# Protein changes from day 1 to day 10 of IGF1-supported differentiation of primary human myotubes (1 to 229 of 1605)

Primary human myoblasts from thigh muscle biopsies were differentiated into myotubes in serum-free medium supplemented with IGF1, a growth factor that drives muscle cell fusion and growth through PI3K–Akt signalling. Cells at day 10 of differentiation are compared with those at day 1, shortly after the switch from serum-containing growth medium. The comparison therefore captures the transition from proliferating myoblasts to multinucleated, contractile myotubes.

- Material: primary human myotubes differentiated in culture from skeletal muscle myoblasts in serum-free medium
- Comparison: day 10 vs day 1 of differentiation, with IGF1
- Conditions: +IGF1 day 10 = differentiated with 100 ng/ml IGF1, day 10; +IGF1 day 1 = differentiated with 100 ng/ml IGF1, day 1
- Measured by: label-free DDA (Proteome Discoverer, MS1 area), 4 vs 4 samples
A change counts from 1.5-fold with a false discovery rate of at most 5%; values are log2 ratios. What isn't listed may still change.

Of 4821 proteins tested, 843 were higher and 762 lower in “+IGF1 day 10” than in “+IGF1 day 1”.

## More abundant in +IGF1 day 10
- MYH1 – Myosin-1  +7.9
- HRC – Sarcoplasmic reticulum histidine-rich calcium-binding protein  +7.5
- LDB3 – LIM domain-binding protein 3  +7.2
- TNNC2 – Troponin C, skeletal muscle  +7.1
- MYBPH – Myosin-binding protein H  +6.8
- CASQ2 – Calsequestrin-2  +6.5
- SRL – Sarcalumenin  +6.3
- MYL2 – Myosin regulatory light chain 2, ventricular/cardiac muscle isoform  +6.2
- GM2A – Ganglioside GM2 activator  +6.2
- TNNT3 – Troponin T, fast skeletal muscle  +6.1
- VIRMA – Protein virilizer homolog  +6.0
- MYL6B – Myosin light chain 6B  +5.8
- MYH7 – Myosin-7  +5.7
- TBC1D9B – TBC1 domain family member 9B  +5.7
- MYL4 – Myosin light chain 4  +5.6
- PARN – Poly(A)-specific ribonuclease PARN  +5.5
- TNNC1 – Troponin C, slow skeletal and cardiac muscles  +5.4
- MYL5 – Myosin light chain 5  +5.4
- HSPB2 – Heat shock protein beta-2  +5.4
- SLC25A46 – Mitochondrial outer membrane protein SLC25A46  +5.2
- ATP1B4 – Protein ATP1B4  +5.1
- ESF1 – ESF1 homolog  +5.1
- GNG2 – Guanine nucleotide-binding protein G(I)/G(S)/G(O) subunit gamma-2  +5.0
- CA3 – Carbonic anhydrase 3  +4.9
- PYGM – Glycogen phosphorylase, muscle form  +4.9
- ACTN2 – Alpha-actinin-2  +4.9
- MYL1 – Myosin light chain 1/3, skeletal muscle isoform  +4.8
- PRKAA2 – 5'-AMP-activated protein kinase catalytic subunit alpha-2  +4.8
- SMTN – Smoothelin  +4.8
- CSRP3 – Cysteine and glycine-rich protein 3  +4.7
- MYH3 – Myosin-3  +4.7
- DPP4 – Dipeptidyl peptidase 4  +4.6
- PGAM2 – Phosphoglycerate mutase 2  +4.5
- CKM – Creatine kinase M-type  +4.5
- BIN1 – Myc box-dependent-interacting protein 1  +4.4
- TNNT2 – Troponin T, cardiac muscle  +4.4
- SH3BGR – SH3 domain-binding glutamic acid-rich protein  +4.4
- ITGB1BP2 – Integrin beta-1-binding protein 2  +4.3
- TXLNB – Beta-taxilin  +4.3
- TPM2 – Tropomyosin beta chain  +4.1
- ANK1 – Ankyrin-1  +4.1
- FAM3C – Protein FAM3C  +4.0
- PCBD2 – Pterin-4-alpha-carbinolamine dehydratase 2  +4.0
- MYOM2 – Myomesin-2  +3.9
- MYH8 – Myosin-8  +3.9
- AFAP1L1 – Actin filament-associated protein 1-like 1  +3.9
- LMBRD2 – G-protein coupled receptor-associated protein LMBRD2  +3.9
- MYL11 – Myosin regulatory light chain 11  +3.8
- PPP2R1B – Serine/threonine-protein phosphatase 2A 65 kDa regulatory subunit A beta isoform  +3.8
- F13A1 – Coagulation factor XIII A chain  +3.8
- COL11A1 – Collagen alpha-1(XI) chain  +3.6
- VWA5A – von Willebrand factor A domain-containing protein 5A  +3.6
- JPH1 – Junctophilin-1  +3.6
- MYOZ1 – Myozenin-1  +3.6
- ACYP2 – Acylphosphatase-2  +3.6
- EXOC1 – Exocyst complex component 1  +3.6
- ENO3 – Beta-enolase  +3.6
- KLHL41 – Kelch-like protein 41  +3.6
- STAC3 – SH3 and cysteine-rich domain-containing protein 3  +3.5
- MYL6 – Myosin light polypeptide 6  +3.5
- FOLR1 – Folate receptor alpha  +3.5
- DTNA – Dystrobrevin alpha  +3.5
- MYH6 – Myosin-6  +3.4
- PRKG1 – cGMP-dependent protein kinase 1  +3.4
- ABLIM3 – Actin-binding LIM protein 3  +3.4
- SERPINF1 – Pigment epithelium-derived factor  +3.4
- AIF1L – Allograft inflammatory factor 1-like  +3.4
- FABP3 – Fatty acid-binding protein, heart  +3.4
- KLHL40 – Kelch-like protein 40  +3.4
- PPP1R12B – Protein phosphatase 1 regulatory subunit 12B  +3.3
- HSPB3 – Heat shock protein beta-3  +3.3
- ALPK3 – Alpha-protein kinase 3  +3.3
- SMYD1 – Histone-lysine N-methyltransferase SMYD1  +3.3
- CARNS1 – Carnosine synthase 1  +3.3
- CORO6 – Coronin-6  +3.2
- COL1A2 – Collagen alpha-2(I) chain  +3.2
- FHL3 – Four and a half LIM domains protein 3  +3.2
- PRXL2A – Peroxiredoxin-like 2A  +3.2
- ARHGAP12 – Rho GTPase-activating protein 12  +3.2
- SGCG – Gamma-sarcoglycan  +3.2
- C1orf198 – Uncharacterized protein C1orf198  +3.2
- PDE2A – cGMP-dependent 3',5'-cyclic phosphodiesterase  +3.2
- HECTD3 – E3 ubiquitin-protein ligase HECTD3  +3.1
- ANK3 – Ankyrin-3  +3.1
- TMOD1 – Tropomodulin-1  +3.1
- EHBP1L1 – EH domain-binding protein 1-like protein 1  +3.1
- FRG1 – Protein FRG1  +3.0
- GPNMB – Transmembrane glycoprotein NMB  +3.0
- DMPK – Myotonin-protein kinase  +3.0
- MYOM1 – Myomesin-1  +3.0

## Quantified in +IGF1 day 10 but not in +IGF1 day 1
- TNNI2 – Troponin I, fast skeletal muscle  4/4 replicates
- ACTA1 – Actin, alpha skeletal muscle  4/4 replicates
- EEF1A2 – Elongation factor 1-alpha 2  4/4 replicates
- BLM – RecQ-like DNA helicase BLM  4/4 replicates
- MUSTN1 – Musculoskeletal embryonic nuclear protein 1  4/4 replicates
- WNK2 – Serine/threonine-protein kinase WNK2  4/4 replicates
- GMPR – GMP reductase 1  4/4 replicates
- CAMK2B – Calcium/calmodulin-dependent protein kinase type II subunit beta  4/4 replicates
- SLC38A2 – Sodium-coupled neutral amino acid symporter 2  4/4 replicates
- FITM1 – Fat storage-inducing transmembrane protein 1  4/4 replicates
- COL15A1 – Collagen alpha-1(XV) chain  4/4 replicates
- ARPP21 – cAMP-regulated phosphoprotein 21  4/4 replicates
- ARVCF – Splicing regulator ARVCF  4/4 replicates
- MKNK1 – MAP kinase-interacting serine/threonine-protein kinase 1  4/4 replicates
- NDRG2 – Protein NDRG2  4/4 replicates
- HSPA6 – Heat shock 70 kDa protein 6  4/4 replicates
- SSPN – Sarcospan  4/4 replicates
- AAR2 – Protein AAR2 homolog  4/4 replicates
- MLIP – Muscular LMNA-interacting protein  4/4 replicates
- ACTN3 – Alpha-actinin-3  4/4 replicates
- AGO1 – Protein argonaute-1  4/4 replicates
- EXOC6 – Exocyst complex component 6  4/4 replicates
- COBL – Protein cordon-bleu  4/4 replicates
- TMLHE – Trimethyllysine dioxygenase, mitochondrial  4/4 replicates
- CPEB2 – Cytoplasmic polyadenylation element-binding protein 2  4/4 replicates
- RAD21L1 – Double-strand-break repair protein rad21-like protein 1  4/4 replicates
- NEURL2 – Neuralized-like protein 2  4/4 replicates
- SPEG – Striated muscle preferentially expressed protein kinase  4/4 replicates
- PTGES3L – Putative protein PTGES3L  4/4 replicates
- CPEB4 – Cytoplasmic polyadenylation element-binding protein 4  4/4 replicates
- ADSS1 – Adenylosuccinate synthetase isozyme 1  4/4 replicates
- AKAP6 – A-kinase anchor protein 6  4/4 replicates
- LRRC39 – Leucine-rich repeat-containing protein 39  4/4 replicates
- SCN4A – Sodium channel protein type 4 subunit alpha  4/4 replicates
- TBC1D1 – TBC1 domain family member 1  4/4 replicates

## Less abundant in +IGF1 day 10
- TFPI2 – Tissue factor pathway inhibitor 2  -4.7
- LPXN – Leupaxin  -4.0
- RECK – Reversion-inducing cysteine-rich protein with Kazal motifs  -4.0
- RAPGEF6 – Rap guanine nucleotide exchange factor 6  -3.9
- GREM1 – Gremlin-1  -3.9
- RAB3B – Ras-related protein Rab-3B  -3.8
- SUPT6H – Transcription elongation factor SPT6  -3.8
- FBLN1 – Fibulin-1  -3.7
- ANXA10 – Annexin A10  -3.6
- DKK1 – Dickkopf-related protein 1  -3.6
- RALGPS2 – Ras-specific guanine nucleotide-releasing factor RalGPS2  -3.6
- MCM4 – DNA replication licensing factor MCM4  -3.5
- THOC3 – THO complex subunit 3  -3.4
- KCTD10 – BTB/POZ domain-containing adapter for CUL3-mediated RhoA degradation protein 3  -3.2
- TAX1BP3 – Tax1-binding protein 3  -3.2
- GJA1 – Gap junction alpha-1 protein  -3.0
- MYLK – Myosin light chain kinase, smooth muscle  -3.0
- PODXL – Podocalyxin  -2.9
- MED20 – Mediator of RNA polymerase II transcription subunit 20  -2.9
- AK5 – Adenylate kinase isoenzyme 5  -2.9
- NOTCH2 – Neurogenic locus notch homolog protein 2  -2.9
- ZNF787 – Zinc finger protein 787  -2.9
- CDK1 – Cyclin-dependent kinase 1  -2.9
- RRP1 – Ribosomal RNA processing protein 1 homolog A  -2.9
- CYP27A1 – Sterol 26-hydroxylase, mitochondrial  -2.8
- FTL – Ferritin light chain  -2.8
- TRIP13 – Pachytene checkpoint protein 2 homolog  -2.8
- ATXN3 – Ataxin-3  -2.7
- ATP1B1 – Sodium/potassium-transporting ATPase subunit beta-1  -2.7
- HCCS – Holocytochrome c-type synthase  -2.7
- EGLN1 – Egl nine homolog 1  -2.6
- CASP9 – Caspase-9  -2.6
- CAPN5 – Calpain-5  -2.6
- C17orf75 – Protein Njmu-R1  -2.6
- EGFR – Epidermal growth factor receptor  -2.6
- MCM7 – DNA replication licensing factor MCM7  -2.5
- ENG – Endoglin  -2.5
- MCM3 – DNA replication licensing factor MCM3  -2.5
- PTGES – Prostaglandin E synthase  -2.5
- CDC42EP3 – Cdc42 effector protein 3  -2.4
- SPIN1 – Spindlin-1  -2.4
- SLC7A4 – Cationic amino acid transporter 4  -2.4
- MICAL2 – [F-actin]-monooxygenase MICAL2  -2.4
- NDRG1 – Protein NDRG1  -2.4
- STAG2 – Cohesin subunit SA-2  -2.3
- GLYR1 – Cytokine-like nuclear factor N-PAC  -2.3
- FGFR4 – Fibroblast growth factor receptor 4  -2.3
- FAM91A1 – Protein FAM91A1  -2.3
- CLIC3 – Chloride intracellular channel protein 3  -2.3
- H1-3 – Histone H1.3  -2.3
- MELTF – Melanotransferrin  -2.2
- RAB6D – Ras-related protein Rab-6D  -2.2
- IGFBP3 – Insulin-like growth factor-binding protein 3  -2.2
- ENPP1 – Ectonucleotide pyrophosphatase/phosphodiesterase family member 1  -2.2
- OGFR – Opioid growth factor receptor  -2.1
- ALPL – Alkaline phosphatase, tissue-nonspecific isozyme  -2.1
- WARS2 – Tryptophan--tRNA ligase, mitochondrial  -2.1
- CMSS1 – Protein CMSS1  -2.1
- PEDS1 – Plasmanylethanolamine desaturase 1  -2.1
- RFC1 – Replication factor C subunit 1  -2.1
- GALNT5 – Polypeptide N-acetylgalactosaminyltransferase 5  -2.1
- SAMD9 – Sterile alpha motif domain-containing protein 9  -2.1
- CPSF2 – Cleavage and polyadenylation specificity factor subunit 2  -2.0
- SRPK1 – SRSF protein kinase 1  -2.0
- SMPD4 – Sphingomyelin phosphodiesterase 4  -2.0
- ATP6V0A4 – V-type proton ATPase 116 kDa subunit a 4  -2.0
- RNASET2 – Ribonuclease T2  -2.0
- FKBP5 – Peptidyl-prolyl cis-trans isomerase FKBP5  -1.9
- OARD1 – ADP-ribose glycohydrolase OARD1  -1.9
- C1GALT1 – Glycoprotein-N-acetylgalactosamine 3-beta-galactosyltransferase 1  -1.9
- HEATR1 – HEAT repeat-containing protein 1  -1.9
- CDKN1C – Cyclin-dependent kinase inhibitor 1C  -1.9
- IWS1 – Protein IWS1 homolog  -1.9
- TNFRSF10B – Tumor necrosis factor receptor superfamily member 10B  -1.9
- TXLNG – Gamma-taxilin  -1.9
- MBOAT2 – Membrane-bound glycerophospholipid O-acyltransferase 2  -1.9
- PNP – Purine nucleoside phosphorylase  -1.9
- ARL6IP4 – ADP-ribosylation factor-like protein 6-interacting protein 4  -1.9
- GSTM1 – Glutathione S-transferase Mu 1  -1.9
- PPAT – Amidophosphoribosyltransferase  -1.9
- MXRA8 – Matrix remodeling-associated protein 8  -1.9
- HMGB2 – High mobility group protein B2  -1.9
- APPL2 – DCC-interacting protein 13-beta  -1.9
- SASH1 – SAM and SH3 domain-containing protein 1  -1.9
- HAT1 – Histone acetyltransferase type B catalytic subunit  -1.9
- MRC2 – C-type mannose receptor 2  -1.8
- SIPA1L1 – Signal-induced proliferation-associated 1-like protein 1  -1.8
- ALCAM – CD166 antigen  -1.8
- AHCTF1 – Protein ELYS  -1.8

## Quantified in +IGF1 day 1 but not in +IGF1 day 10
- TNFRSF10D – Tumor necrosis factor receptor superfamily member 10D  4/4 replicates
- CRLF1 – Cytokine receptor-like factor 1  4/4 replicates
- SPC25 – Kinetochore protein Spc25  4/4 replicates
- TFE3 – Transcription factor E3  4/4 replicates
- ADCY7 – Adenylate cyclase type 7  4/4 replicates
- MZT2B – Mitotic-spindle organizing protein 2B  4/4 replicates
- SDC1 – Syndecan-1  4/4 replicates
- RRM2 – Ribonucleoside-diphosphate reductase subunit M2  4/4 replicates
- NCAPH – Condensin complex subunit 2  4/4 replicates
- PLA2G4A – Cytosolic phospholipase A2  4/4 replicates
- PTPRG – Receptor-type tyrosine-protein phosphatase gamma  4/4 replicates
- LRRC8A – Volume-regulated anion channel subunit LRRC8A  4/4 replicates
- GAS1 – Growth arrest-specific protein 1  4/4 replicates
- SCUBE3 – Signal peptide, CUB and EGF-like domain-containing protein 3  4/4 replicates
- POLD1 – DNA polymerase delta catalytic subunit  4/4 replicates

The strongest increases are in the contractile apparatus (MYH1, MYH7, troponins, myosin light chains, ACTN2, ACTA1) and sarcoplasmic reticulum calcium handling (HRC, CASQ2, sarcalumenin), together with muscle-enriched metabolic proteins such as PYGM, CA3 and PRKAA2. Proliferation proteins (MCM4, CDK1, TRIP13, RRM2, SPC25, NCAPH) fall, as do fibroblast- and matrix-related factors such as GREM1, FBLN1, DKK1 and TFPI2, consistent with cell-cycle exit. The embryonic/atrial isoform MYL4 rising alongside adult ones is typical of cultured myotubes that are still immature compared with adult muscle, while the rise of the slow-fibre isoforms MYL2 and TNNC1 fits a shift toward a more oxidative type.